Title: CL 16:0_18:2_18:2_18:2

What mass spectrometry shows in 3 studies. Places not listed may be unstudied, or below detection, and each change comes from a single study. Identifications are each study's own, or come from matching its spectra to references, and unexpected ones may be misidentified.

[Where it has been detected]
  kidney (Mus musculus)  2 studies
  adrenal gland (Mus musculus)  1 study
  brown adipose tissue (Mus musculus)  1 study
  small intestine (Mus musculus)  1 study
  liver (Mus musculus)  1 study

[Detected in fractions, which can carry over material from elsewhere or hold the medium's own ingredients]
  frontal cortex, extracellular vesicles (Homo sapiens)  1 study

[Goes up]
  Fads2 knockout vs wild type [brown adipose tissue of 8-10 week old male C57BL/6J mice]: 2.2-fold (n=3)